## Dihydroferulic acid

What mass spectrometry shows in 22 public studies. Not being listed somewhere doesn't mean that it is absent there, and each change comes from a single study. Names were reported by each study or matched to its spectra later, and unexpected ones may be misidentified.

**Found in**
* blood plasma (Homo sapiens) [4 studies]
* feces (Homo sapiens) [3 studies]
* urine (Homo sapiens) [2 studies]
* blood serum (Mus musculus) [2 studies]
* blood plasma (Mus musculus) [2 studies]
* cecal contents (Mus musculus) [2 studies]
* blood serum (Homo sapiens) [1 study]
* intestinal lumen (Homo sapiens) [1 study]
* stool (Homo sapiens) [1 study]
* feces (Mus musculus) [1 study]
* blood plasma (Mus musculus with Plasmodium chabaudi) [1 study]
* cecum (Mus musculus) [1 study]
* colon mucosa (Mus musculus) [1 study]
* stomach contents (Mus musculus) [1 study]
* mid small intestine contents (Mus musculus) [1 study]
* distal small intestine contents (Mus musculus) [1 study]
* colon contents (Mus musculus) [1 study]
* edible part (Olea europaea) [1 study]
* rumen fluid (Ovis aries) [1 study]
* fruit (Phoenix dactylifera) [1 study]
* fruit (Prunus armeniaca) [1 study]
* feces (microbial community with Homo sapiens) [1 study]

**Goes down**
* caecal contents of adult male conventional C57BL/6J mice; restraint stress (collected 45 min later) vs naive: 2.7x (n=7)
* luminal contents of the distal small intestine of C57BL/6 mice; amoxicillin vs vehicle: 4x (n=6)
* stool of people with primary Clostridioides difficile infection; week 4 vs week 1 after diagnosis: 4.3x (n=36)
* luminal contents of the mid small intestine of C57BL/6 mice; amoxicillin vs vehicle: 3.5x (n=6)